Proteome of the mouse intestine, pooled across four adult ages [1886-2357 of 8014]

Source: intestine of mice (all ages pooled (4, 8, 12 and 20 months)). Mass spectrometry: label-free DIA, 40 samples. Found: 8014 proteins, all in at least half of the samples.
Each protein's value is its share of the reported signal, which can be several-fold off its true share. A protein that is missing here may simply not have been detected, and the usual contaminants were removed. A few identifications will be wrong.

1886. Pts; 63 ppm
1887. Papss1; 63 ppm
1888. Pcmt1; 63 ppm
1889. Gps1; 63 ppm
1890. Tcerg1; 63 ppm
1891. Itga7; 63 ppm
1892. Cstf2; 63 ppm
1893. Eftud2; 63 ppm
1894. Ptprc; 63 ppm
1895. Nol10; 63 ppm
1896. Itgb4; 63 ppm
1897. Ik; 63 ppm
1898. Tgfb1i1; 63 ppm
1899. Ruvbl2; 63 ppm
1900. Soat2; 63 ppm
1901. Pon3; 63 ppm
1902. Nup155; 63 ppm
1903. Slc44a4; 62 ppm
1904. Csde1; 62 ppm
1905. Srm; 62 ppm
1906. Acss1; 62 ppm
1907. Dmd; 62 ppm
1908. Kpna4; 62 ppm
1909. Fdx1; 62 ppm
1910. 2010106E10Rik; 62 ppm
1911. Stat1; 62 ppm
1912. Son; 62 ppm
1913. Dnaja3; 62 ppm
1914. Ncam1; 62 ppm
1915. Pank4; 62 ppm
1916. Wbp2; 62 ppm
1917. Slc67a1; 62 ppm
1918. Muc3; 62 ppm
1919. Eml4; 62 ppm
1920. Ppil1; 62 ppm
1921. Klhl26; 62 ppm
1922. Dsp; 62 ppm
1923. Ddx6; 62 ppm
1924. Ddi2; 62 ppm
1925. Kiaa0319l; 62 ppm
1926. Auh; 62 ppm
1927. Rdh7; 62 ppm
1928. Dpy30; 61 ppm
1929. Ndrg2; 61 ppm
1930. Amdhd2; 61 ppm
1931. Mtnd4; 61 ppm
1932. Syap1; 61 ppm
1933. Wipf2; 61 ppm
1934. Lamtor2; 61 ppm
1935. Grhpr; 61 ppm
1936. Clpp; 61 ppm
1937. Gphn; 61 ppm
1938. Sae1; 61 ppm
1939. Bcat2; 61 ppm
1940. Denr; 61 ppm
1941. mt-Co3; 61 ppm
1942. Puf60; 61 ppm
1943. Mpc1; 61 ppm
1944. Ruvbl1; 61 ppm
1945. Agpat2; 61 ppm
1946. Snw1; 61 ppm
1947. Crot; 61 ppm
1948. Ighg1; 61 ppm
1949. Hcfc1; 61 ppm
1950. Ufc1; 60 ppm
1951. Retnlb; 60 ppm
1952. Nectin2; 60 ppm
1953. Ubqln2; 60 ppm
1954. Prpf8; 60 ppm
1955. Ssrp1; 60 ppm
1956. Ctsh; 60 ppm
1957. Dglucy; 60 ppm
1958. Dlg1; 60 ppm
1959. Ddx17; 60 ppm
1960. Sec24c; 60 ppm
1961. Ergic3; 60 ppm
1962. Atl2; 60 ppm
1963. Chmp1b1; 60 ppm
1964. Postn; 60 ppm
1965. Tomm40; 60 ppm
1966. Bag2; 60 ppm
1967. Gar1; 59 ppm
1968. Bag6; 59 ppm
1969. Nsdhl; 59 ppm
1970. Tpp2; 59 ppm
1971. Sf3b5; 59 ppm
1972. Spg7; 59 ppm
1973. Gcc2; 59 ppm
1974. Gnao1; 59 ppm
1975. Snx12; 59 ppm
1976. Gmps; 59 ppm
1977. Fbln1; 59 ppm
1978. Acp6; 59 ppm
1979. Gnpda1; 59 ppm
1980. Tmem9b; 59 ppm
1981. Ndrg3; 59 ppm
1982. Tradd; 59 ppm
1983. Nomo1; 59 ppm
1984. Psmb5; 59 ppm
1985. Hsd17b8; 59 ppm
1986. Stk24; 59 ppm
1987. Mocs2; 59 ppm
1988. Atl3; 59 ppm
1989. Zfyve19; 59 ppm
1990. Csnk1a1; 59 ppm
1991. Mrpl40; 59 ppm
1992. Txn2; 59 ppm
1993. Prmt1; 59 ppm
1994. Ubtf; 59 ppm
1995. Hspb6; 58 ppm
1996. Chp2; 58 ppm
1997. Paics; 58 ppm
1998. Nup188; 58 ppm
1999. Plvap; 58 ppm
2000. Strap; 58 ppm
2001. Upf1; 58 ppm
2002. Mtx1; 58 ppm
2003. Slirp; 58 ppm
2004. Mrps34; 58 ppm
2005. Lsm8; 58 ppm
2006. Sephs2; 58 ppm
2007. Ergic1; 58 ppm
2008. Cygb; 58 ppm
2009. Fuom; 58 ppm
2010. Hnrnph2; 58 ppm
2011. Preb; 58 ppm
2012. Ubl4a; 58 ppm
2013. Gfer; 57 ppm
2014. Stx4; 57 ppm
2015. Septin5; 57 ppm
2016. Timm50; 57 ppm
2017. Tial1; 57 ppm
2018. St14; 57 ppm
2019. Alg5; 57 ppm
2020. Eif3k; 57 ppm
2021. Ifit1bl2; 57 ppm
2022. Cacybp; 57 ppm
2023. Chmp2b; 57 ppm
2024. Idi1; 57 ppm
2025. Arfip1; 57 ppm
2026. Cops8; 57 ppm
2027. Slc25a22; 57 ppm
2028. Pitpnb; 57 ppm
2029. Srp9; 57 ppm
2030. Ero1a; 57 ppm
2031. Fmo2; 57 ppm
2032. Gls; 56 ppm
2033. Niban1; 56 ppm
2034. Cd151; 56 ppm
2035. Mtap; 56 ppm
2036. Mri1; 56 ppm
2037. Uchl5; 56 ppm
2038. Baiap2l1; 56 ppm
2039. Usp22; 56 ppm
2040. Map7; 56 ppm
2041. Fen1; 56 ppm
2042. Hectd3; 56 ppm
2043. Sbds; 56 ppm
2044. Atp6ap1; 56 ppm
2045. Ogfr; 56 ppm
2046. Yipf5; 56 ppm
2047. Timm44; 56 ppm
2048. Aimp2; 56 ppm
2049. Sf3b1; 56 ppm
2050. Gipc2; 56 ppm
2051. Ccar2; 56 ppm
2052. Slc35c1; 55 ppm
2053. Pym1; 55 ppm
2054. Eif4g2; 55 ppm
2055. Dnajc13; 55 ppm
2056. Tgoln1; 55 ppm
2057. Ltbp4; 55 ppm
2058. Pfas; 55 ppm
2059. Sec23ip; 55 ppm
2060. Bag1; 55 ppm
2061. Pfdn6; 55 ppm
2062. Eci2; 55 ppm
2063. Uba2; 55 ppm
2064. Heph; 55 ppm
2065. Ccdc47; 55 ppm
2066. Ssr3; 55 ppm
2067. Mrpl58; 55 ppm
2068. Pcbd2; 55 ppm
2069. Ppp6r1; 55 ppm
2070. Epx; 55 ppm
2071. C3; 55 ppm
2072. Sncg; 55 ppm
2073. Coro7; 55 ppm
2074. Snrpd1; 55 ppm
2075. Rbbp9; 55 ppm
2076. Wasl; 55 ppm
2077. Cpox; 55 ppm
2078. Hnrnpul1; 55 ppm
2079. Hmgcs1; 55 ppm
2080. Rpia; 55 ppm
2081. Ddah2; 54 ppm
2082. Pcyt2; 54 ppm
2083. Vma21; 54 ppm
2084. Clip2; 54 ppm
2085. Entpd5; 54 ppm
2086. Cobl; 54 ppm
2087. Arl6ip1; 54 ppm
2088. Nagk; 54 ppm
2089. Myg1; 54 ppm
2090. Golgb1; 54 ppm
2091. Mcm5; 54 ppm
2092. Napg; 54 ppm
2093. Igkv6-13; 54 ppm
2094. Metap1; 54 ppm
2095. Phpt1; 54 ppm
2096. Galk2; 54 ppm
2097. Ppp2r5d; 54 ppm
2098. Agpat1; 54 ppm
2099. Nudt19; 54 ppm
2100. Dctn1; 53 ppm
2101. Kank2; 53 ppm
2102. Nit2; 53 ppm
2103. Supt4h1a/Supt4h1b; 53 ppm
2104. Lamb2; 53 ppm
2105. Alcam; 53 ppm
2106. Lipa; 53 ppm
2107. Mxra7; 53 ppm
2108. Tmt1b; 53 ppm
2109. Dync2h1; 53 ppm
2110. Hcls1; 53 ppm
2111. Galnt7; 53 ppm
2112. Slc25a15; 53 ppm
2113. Aldh1a3; 53 ppm
2114. Acyp1; 53 ppm
2115. Ces1; 53 ppm
2116. Acsl6; 53 ppm
2117. Pdlim4; 53 ppm
2118. Ilf2; 53 ppm
2119. Cops4; 53 ppm
2120. Ppcs; 53 ppm
2121. Niban2; 53 ppm
2122. Gnas; 53 ppm
2123. Cnpy4; 53 ppm
2124. Gne; 53 ppm
2125. Trim31; 52 ppm
2126. Gns; 52 ppm
2127. Stmn2; 52 ppm
2128. Uap1; 52 ppm
2129. Tmem33; 52 ppm
2130. Diaph1; 52 ppm
2131. Actl6a; 52 ppm
2132. Phyh; 52 ppm
2133. Paip1; 52 ppm
2134. Basp1; 52 ppm
2135. Ubfd1; 52 ppm
2136. Nqo2; 52 ppm
2137. Mogs; 52 ppm
2138. Nmi; 52 ppm
2139. Fbn1; 52 ppm
2140. Prrc2c; 52 ppm
2141. Eif2a; 52 ppm
2142. Fkbp8; 52 ppm
2143. Cgref1; 52 ppm
2144. H2ac20/Hist2h2aa1; 52 ppm
2145. Comtd1; 52 ppm
2146. Stoml2; 52 ppm
2147. Ensa; 52 ppm
2148. Ppp3r1; 52 ppm
2149. Thumpd1; 51 ppm
2150. Utrn; 51 ppm
2151. Man2a1; 51 ppm
2152. Chmp1b2; 51 ppm
2153. Dhfr; 51 ppm
2154. Mecp2; 51 ppm
2155. Dap3; 51 ppm
2156. Armc10; 51 ppm
2157. Sec24a; 51 ppm
2158. Numb; 51 ppm
2159. Nedd4; 51 ppm
2160. Mrpl50; 51 ppm
2161. Abat; 51 ppm
2162. Kpna3; 51 ppm
2163. Ide; 51 ppm
2164. Snx6; 51 ppm
2165. Sp100; 51 ppm
2166. Nop58; 51 ppm
2167. Faf2; 51 ppm
2168. Gmpr2; 51 ppm
2169. Ecpas; 51 ppm
2170. Clybl; 51 ppm
2171. Ppp6c; 51 ppm
2172. Trmt112; 51 ppm
2173. Btnl2; 51 ppm
2174. Fbln5; 51 ppm
2175. Grb2; 50 ppm
2176. Cops6; 50 ppm
2177. Yap1; 50 ppm
2178. Mrps22; 50 ppm
2179. B3gnt3; 50 ppm
2180. Rabif; 50 ppm
2181. Gid8; 50 ppm
2182. Eea1; 50 ppm
2183. Tjp1; 50 ppm
2184. Igkv4-70; 50 ppm
2185. Eif4a2; 50 ppm
2186. Camk1d; 50 ppm
2187. Ppt1; 50 ppm
2188. Rad23a; 50 ppm
2189. Ahcyl1; 50 ppm
2190. Coq7; 50 ppm
2191. Igf2r; 49 ppm
2192. Gucy2c; 49 ppm
2193. Tom1; 49 ppm
2194. Bag3; 49 ppm
2195. Tmem43; 49 ppm
2196. Tmco1; 49 ppm
2197. Ilf3; 49 ppm
2198. Czib; 49 ppm
2199. Efl1; 49 ppm
2200. Hpgd; 49 ppm
2201. Pcnp; 49 ppm
2202. Ppie; 49 ppm
2203. Cad; 49 ppm
2204. Spcs1; 49 ppm
2205. Mta2; 49 ppm
2206. Ciapin1; 49 ppm
2207. Mob4; 49 ppm
2208. Atg3; 49 ppm
2209. Ap1s1; 49 ppm
2210. Tmx1; 49 ppm
2211. Dguok; 49 ppm
2212. Arhgef1; 49 ppm
2213. Pex14; 49 ppm
2214. Arpc1a; 48 ppm
2215. Tbcc; 48 ppm
2216. Gcat; 48 ppm
2217. Stat3; 48 ppm
2218. Tfrc; 48 ppm
2219. Eln; 48 ppm
2220. Clu; 48 ppm
2221. Supt16; 48 ppm
2222. Itgb2; 48 ppm
2223. Acad8; 48 ppm
2224. Pnn; 48 ppm
2225. Clns1a; 48 ppm
2226. Rbp1; 48 ppm
2227. Mep1a; 48 ppm
2228. Serpina1e; 48 ppm
2229. Gmppa; 48 ppm
2230. Fgg; 48 ppm
2231. Bcam; 48 ppm
2232. Aldh5a1; 48 ppm
2233. Sdc1; 48 ppm
2234. Pdk2; 48 ppm
2235. Mapk10; 48 ppm
2236. Acy3; 48 ppm
2237. Rps6ka3; 48 ppm
2238. Creb1; 48 ppm
2239. Golga4; 48 ppm
2240. Mgam2-ps; 48 ppm
2241. Cars1; 48 ppm
2242. Bcl7c; 48 ppm
2243. Eif5b; 48 ppm
2244. Igkv3-7; 48 ppm
2245. Clptm1; 47 ppm
2246. Abcb7; 47 ppm
2247. Hccs; 47 ppm
2248. Tff3; 47 ppm
2249. Plxnb2; 47 ppm
2250. Myo5b; 47 ppm
2251. Epn1; 47 ppm
2252. Acbd5; 47 ppm
2253. Ca4; 47 ppm
2254. Mydgf; 47 ppm
2255. Asph; 47 ppm
2256. Pls3; 47 ppm
2257. Snf8; 47 ppm
2258. Mix23; 47 ppm
2259. Arhgef16; 47 ppm
2260. Trappc8; 47 ppm
2261. Scgn; 47 ppm
2262. Lrba; 47 ppm
2263. Hnrnpll; 47 ppm
2264. Tsr2; 47 ppm
2265. Serhl; 47 ppm
2266. Chordc1; 47 ppm
2267. Robo1; 47 ppm
2268. Bphl; 47 ppm
2269. Rprd1b; 47 ppm
2270. Pof1b; 47 ppm
2271. Ppih; 47 ppm
2272. Hmgn2; 47 ppm
2273. Fga; 47 ppm
2274. Ptgfrn; 47 ppm
2275. Septin8; 47 ppm
2276. Gcdh; 47 ppm
2277. Aif1; 47 ppm
2278. Map6; 46 ppm
2279. Selenot; 46 ppm
2280. Tmed5; 46 ppm
2281. Rnaset2a/Rnaset2b; 46 ppm
2282. Fam114a1; 46 ppm
2283. Arih1; 46 ppm
2284. Gm56451; 46 ppm
2285. Cops2; 46 ppm
2286. Macroh2a2; 46 ppm
2287. Me1; 46 ppm
2288. Prmt5; 46 ppm
2289. Sdr39u1; 46 ppm
2290. Rbm25; 46 ppm
2291. Adipoq; 46 ppm
2292. Hip1r; 46 ppm
2293. Bnip2; 46 ppm
2294. Rad21; 46 ppm
2295. Srp72; 46 ppm
2296. Ghitm; 46 ppm
2297. Coa7; 46 ppm
2298. Rida; 46 ppm
2299. Ufl1; 46 ppm
2300. Osbp; 46 ppm
2301. Romo1; 46 ppm
2302. Hdgfl2; 46 ppm
2303. Pea15; 46 ppm
2304. Tubal3; 46 ppm
2305. Gigyf2; 45 ppm
2306. Tom1l2; 45 ppm
2307. Srsf11; 45 ppm
2308. Ctnnbl1; 45 ppm
2309. Endod1; 45 ppm
2310. Arhgdib; 45 ppm
2311. Arhgef7; 45 ppm
2312. Fcho2; 45 ppm
2313. Dkc1; 45 ppm
2314. Pard6b; 45 ppm
2315. Adpgk; 45 ppm
2316. Mmut; 45 ppm
2317. Prkca; 45 ppm
2318. Fam98b; 45 ppm
2319. Fxr1; 45 ppm
2320. Smpd2; 45 ppm
2321. Mccc2; 45 ppm
2322. Sec63; 45 ppm
2323. Ppp6r3; 45 ppm
2324. Pkp3; 45 ppm
2325. Cops5; 45 ppm
2326. Apol10a; 45 ppm
2327. Sec16a; 45 ppm
2328. Cyp3a25; 45 ppm
2329. Pdcl3; 45 ppm
2330. Atp6v1f; 44 ppm
2331. Huwe1; 44 ppm
2332. Tns3; 44 ppm
2333. Ano6; 44 ppm
2334. Tdrd3; 44 ppm
2335. Eml2; 44 ppm
2336. Dhrs7; 44 ppm
2337. Gadd45gip1; 44 ppm
2338. Dnajb4; 44 ppm
2339. Retsat; 44 ppm
2340. Prpf40a; 44 ppm
2341. Kif13b; 44 ppm
2342. Chga; 44 ppm
2343. Endog; 44 ppm
2344. Mccc1; 44 ppm
2345. Uaca; 44 ppm
2346. Rpe; 44 ppm
2347. Cdk5rap3; 44 ppm
2348. Ttc38; 44 ppm
2349. Igkv12-44; 44 ppm
2350. Cd34; 44 ppm
2351. Mrpl45; 44 ppm
2352. Echdc1; 44 ppm
2353. Rdx; 44 ppm
2354. Thumpd3; 44 ppm
2355. Zmpste24; 44 ppm
2356. Slc25a45; 44 ppm
2357. Svil; 44 ppm